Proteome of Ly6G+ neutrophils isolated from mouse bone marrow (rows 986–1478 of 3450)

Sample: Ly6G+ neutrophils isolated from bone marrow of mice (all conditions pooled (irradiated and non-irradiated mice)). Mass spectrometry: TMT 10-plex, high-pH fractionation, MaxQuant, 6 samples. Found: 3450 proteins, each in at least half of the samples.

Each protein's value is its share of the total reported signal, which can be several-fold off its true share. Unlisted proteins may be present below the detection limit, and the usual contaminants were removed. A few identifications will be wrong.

rank,gene_name,abundance (ppm)
986,Aars1,120
987,RTRAF,120
988,Fcer1g,120
989,Arf5,120
990,Tmsb10,120
991,Rps17,120
992,Ndufs1,120
993,Cmtr1,120
994,Ilf3,120
995,Rps20,120
996,Psmd7,120
997,Snrpa1,120
998,Pgp,120
999,Naa15,120
1000,Ripk3,120
1001,Nucb2,120
1002,Mtrex,120
1003,Slc27a4,110
1004,Tars1,110
1005,Rbm39,110
1006,Mapk3,110
1007,Gng5,110
1008,Ptprj,110
1009,Gapvd1,110
1010,Eif5,110
1011,Brd3,110
1012,Atxn2l,110
1013,Fubp1,110
1014,Gsdmd,110
1015,Etf1,110
1016,Nucks1,110
1017,Dnajc3,110
1018,Ctnnbl1,110
1019,Sh3bp1,110
1020,Tcirg1,110
1021,Sarnp,110
1022,Prkaca,110
1023,Mat2a,110
1024,Ddx46,110
1025,Ethe1,110
1026,Pbxip1,110
1027,Nup155,110
1028,Ube2d3,110
1029,Tor1aip1,110
1030,Nrdc,110
1031,Cbx5,110
1032,Pfas,110
1033,Rflnb,110
1034,Ckap5,110
1035,Ctsh,110
1036,Nampt,110
1037,Otub1,110
1038,Ppa1,110
1039,Gga1,110
1040,Esyt2,110
1041,Ppp1r2,110
1042,Dnm1l,110
1043,Def6,110
1044,Rplp1,110
1045,Gmps,110
1046,Psmb3,110
1047,Rps29,110
1048,Cbx1,110
1049,Fis1,110
1050,Exoc1,110
1051,Sf3a3,110
1052,Ppp5c,110
1053,H1-0,110
1054,Fus,110
1055,Ppp2r5a,110
1056,Rpl18,110
1057,Adgre5,110
1058,Abr,110
1059,Eloc,110
1060,Apex1,110
1061,Mars1,100
1062,Rpl10/Rpl10l,100
1063,Ndufa4,100
1064,Snu13,100
1065,Mtmr3,100
1066,Strn,100
1067,Bmx,100
1068,Cisd2,100
1069,Stfa2,100
1070,Hadh,100
1071,Cep350,100
1072,Cggbp1,100
1073,Pcmt1,100
1074,Strap,100
1075,Pgm2,100
1076,Nt5c2,100
1077,Ndufab1,100
1078,Nup153,100
1079,Rac2,100
1080,Lamp2,100
1081,Mif,100
1082,Gpx4,100
1083,St13,100
1084,Cad,100
1085,Frg1,100
1086,Cdk2,100
1087,Psmb7,100
1088,Sdhb,100
1089,Ap1m1,100
1090,Txnl1,100
1091,Srrm2,100
1092,Sf1,100
1093,Xrn2,100
1094,Snrpg,100
1095,Gatm,100
1096,Acat1,100
1097,U2af1,100
1098,Ube2m,100
1099,Nqo2,100
1100,Hspa2,100
1101,Atp5pf,100
1102,Hmgcl,100
1103,Fcn2,100
1104,Luc7l3,100
1105,Hdac1,99
1106,Uba6,99
1107,Gak,99
1108,Pstpip2,99
1109,Casp8,99
1110,Suclg1,99
1111,Gnai3,99
1112,Ear2,98
1113,Snx1,98
1114,Nudt21,98
1115,Plpbp,98
1116,Mapre2,97
1117,Adk,97
1118,Nedd8,97
1119,Cbfb,97
1120,Rpa2,97
1121,Lpcat2,97
1122,Gmip,97
1123,Sbds,97
1124,Crkl,96
1125,Ubtf,96
1126,Polr2a,96
1127,Map2k3,96
1128,Impa2,96
1129,Lypla1,96
1130,Pacs1,96
1131,Tbl1xr1,96
1132,Hint1,96
1133,Uba7,96
1134,Ddx1,96
1135,Apeh,96
1136,Ptgs1,95
1137,Rdh12,95
1138,Slfn1,95
1139,Fkbp3,95
1140,Septin11,95
1141,Son,95
1142,Scfd1,95
1143,Hpf1,95
1144,Myh6,95
1145,Ear6,95
1146,Gnb1,94
1147,Mad2l1,94
1148,Pabpn1,94
1149,Mapkapk3,94
1150,Cdv3,94
1151,Rock2,94
1152,Alox5ap,94
1153,Actl6a,94
1154,Rpa1,94
1155,Zc3hav1,94
1156,Prpf3,94
1157,Fkbp2,93
1158,Fes,93
1159,Gabarap,93
1160,Supt5h,93
1161,Ap1b1,93
1162,Fah,93
1163,Mogs,93
1164,Gpd1l,93
1165,Snrpb2,93
1166,Pik3r1,93
1167,Erlin2,92
1168,Cox6c,92
1169,Rps23,92
1170,Brk1,92
1171,Uqcrh,92
1172,Brd4,92
1173,Pygb,91
1174,Acap1,91
1175,Mtpn,91
1176,Nhsl2,91
1177,Ahsg,91
1178,Dhrs7,91
1179,Dync1li1,90
1180,Stfa1,90
1181,Ubr4,90
1182,Psmd9,90
1183,Slc25a12,90
1184,Sash3,90
1185,Psat1,89
1186,Wipf1,89
1187,Tap2,89
1188,Cstf3,89
1189,Ewsr1,88
1190,Rgs19,88
1191,Supt6h,88
1192,Rab11fip1,88
1193,Phpt1,88
1194,Gorasp2,88
1195,Acadm,88
1196,Irag2,88
1197,Rab5c,88
1198,Adap1,88
1199,Ppp2r5d,87
1200,Prpf19,87
1201,Plaur,87
1202,Atp5pd,86
1203,Lrrc59,86
1204,Wdr5,86
1205,Smarcc1,86
1206,Lman1,86
1207,Myl12a,85
1208,Sh3gl1,85
1209,Pebp1,85
1210,Cul2,85
1211,Pfkfb3,85
1212,Arap1,85
1213,Ankrd13a,84
1214,Btk,84
1215,Rap1gap2,84
1216,Sumo3,84
1217,Psmc5,84
1218,Rprd1b,84
1219,Atg3,84
1220,Dhrs1,84
1221,Dkc1,84
1222,Nans,84
1223,Tmed9,84
1224,Ptbp3,84
1225,Rpl31,83
1226,Pdcd5,83
1227,Ppwd1,83
1228,H2-L,83
1229,Rap1gds1,83
1230,Ankfy1,83
1231,Sart3,82
1232,Bsg,82
1233,Usp7,82
1234,Uchl5,82
1235,Asl,82
1236,Arih1,82
1237,Nelfcd,82
1238,Gripap1,81
1239,Rnf213,81
1240,Cmas,81
1241,Tnni2,81
1242,Tbcb,81
1243,Nup210,81
1244,Ddx23,81
1245,Chmp1b2/Chmp1b1,80
1246,Ube2k,80
1247,Card9,80
1248,Fbp1,80
1249,Glrx3,80
1250,Tapbp,80
1251,Rab10,79
1252,Snap23,79
1253,Tcerg1,79
1254,Hm13,79
1255,Sacm1l,79
1256,Gpc1,79
1257,Rab8b,79
1258,Sec24c,79
1259,Rpl36a,78
1260,Plek,78
1261,Akap13,78
1262,Yars1,78
1263,Psmb10,78
1264,Arap3,78
1265,Psmd12,78
1266,Ybx1,78
1267,Smarce1,77
1268,Psmd5,77
1269,Rnaset2b/Rnaset2a,77
1270,Ndufv1,77
1271,Nadk,77
1272,Eif3d,77
1273,Napa,77
1274,Rpl27a,77
1275,Ctsa,77
1276,Sord,77
1277,Ly6c1/Ly6c2,76
1278,Snx3,76
1279,Tpd52,76
1280,Srsf10,76
1281,Erap1,76
1282,Hdgfl2,76
1283,Ech1,75
1284,Trappc3,75
1285,Ptpn1,75
1286,Chdh,75
1287,Dynll1,75
1288,Asns,75
1289,Aldh3a2,75
1290,Itsn2,75
1291,Acadvl,74
1292,Myo5a,74
1293,Snrnp40,74
1294,Ermp1,74
1295,Mcu,74
1296,Ppp6r1,74
1297,Hbb-b2,74
1298,Fhl3,74
1299,Ube2i,74
1300,Cnbp,74
1301,L1cam,73
1302,Prkag1,73
1303,Btf3,73
1304,Csde1,73
1305,Creg1,73
1306,Gnpda1,73
1307,Ptpn11,73
1308,Ciapin1,73
1309,Rufy1,73
1310,Kpna4,73
1311,Aimp1,72
1312,Was,72
1313,Plscr1,72
1314,Nup205,72
1315,Ppil1,72
1316,Dazap1,72
1317,Klc1,72
1318,Eif1a,72
1319,Ptpn7,72
1320,Btf3l4,72
1321,Dnajc5,72
1322,Slpi,72
1323,Atp5f1e,72
1324,Olr1,72
1325,Ripor2,72
1326,Eif3m,71
1327,Igf2r,71
1328,Gbe1,71
1329,Tmx3,71
1330,Pds5b,71
1331,Tsc22d4,71
1332,Atp5me,71
1333,Gmfb,71
1334,Cul3,71
1335,Dok2,71
1336,Rfc4,71
1337,Mpp1,70
1338,Ppp3r1,70
1339,Csnk2b,70
1340,Rad21,70
1341,Pmm2,70
1342,Usp4,70
1343,Stx11,70
1344,Akr1a1,69
1345,Rab18,69
1346,Smap1,69
1347,Acyp1,69
1348,Cpq,69
1349,Lrrc47,69
1350,Nup133,69
1351,Puf60,69
1352,Cnot1,69
1353,Farsb,68
1354,Vapb,68
1355,Ralb,68
1356,Mgam,68
1357,Pdlim2,68
1358,Spcs3,68
1359,Ecpas,68
1360,Hnrnpdl,68
1361,Erp29,68
1362,Psmd10,68
1363,Nploc4,68
1364,Mettl9,68
1365,Eif4g2,68
1366,Selenbp1/Selenbp2,68
1367,Srsf9,68
1368,Rtcb,68
1369,Dynll2,68
1370,Prpf4,68
1371,Prcp,67
1372,Echs1,67
1373,Cops2,67
1374,Snrpd1,67
1375,Ccdc12,67
1376,Psmd4,67
1377,Mapkapk2,67
1378,Smarcd2,67
1379,Sec61a1/Sec61a2,67
1380,Ssr1,66
1381,Siglec1,66
1382,Gstp1,66
1383,Vps25,66
1384,Pitpnb,66
1385,Ddx39a,66
1386,Arid3a,66
1387,Ranbp3,66
1388,Ly75,66
1389,Ptpn12,66
1390,Aifm1,66
1391,Ctsc,66
1392,Gcn1,66
1393,Rasgrp2,65
1394,Cc2d1b,65
1395,Snx12,65
1396,Rgs14,65
1397,Cst3,65
1398,Ncbp1,65
1399,H6pd,65
1400,Glb1,65
1401,Nmes1,65
1402,Ufc1,65
1403,Agl,64
1404,Pde12,64
1405,Fyb1,64
1406,Pafah1b2,64
1407,Ppt1,64
1408,Ide,64
1409,Eif3j1/Eif3j2,64
1410,Fgd3,64
1411,FAM120A,64
1412,Taok3,64
1413,Cyc1,64
1414,Inpp1,64
1415,Evi2b,64
1416,Osbp,64
1417,Rab31,64
1418,Ccar1,63
1419,G3bp2,63
1420,Ugdh,63
1421,Asah1,63
1422,Nfya,63
1423,Hnmt,63
1424,Psmd8,63
1425,Pf4,63
1426,Vamp3,62
1427,Ear1,62
1428,1810009A15Rik,62
1429,Cyb5a,62
1430,Eny2,62
1431,Pfdn6,62
1432,Gmpr2,62
1433,Ndufa9,62
1434,Tnnt3,62
1435,Septin6,62
1436,Sp110,62
1437,Lzic,62
1438,Surf4,61
1439,Znf638,61
1440,Usp39,61
1441,Creld2,61
1442,Tap1,61
1443,Nup98,61
1444,Lsm8,61
1445,Entpd5,61
1446,Dtymk,61
1447,Tmco1,61
1448,Gabpa,61
1449,Dctn4,61
1450,Bgn,61
1451,Oxsr1,60
1452,Tmem43,60
1453,Dock10,60
1454,Pi16,60
1455,Ncstn,60
1456,Cops4,60
1457,Purb,60
1458,Oxct1,60
1459,Atox1,60
1460,Mob1a/Mob1b,59
1461,Gfus,59
1462,Nfkb1,59
1463,Prpsap2,59
1464,Sorl1,59
1465,Picalm,59
1466,Csnk2a1,59
1467,Txndc12,59
1468,Gtpbp1,59
1469,Lrrfip2,59
1470,Mob4,59
1471,G3bp1,59
1472,Crot,59
1473,Prp4k,59
1474,Akt1,59
1475,Arhgap30,59
1476,Rps26,58
1477,Arfgap2,58
1478,Ubqln1,58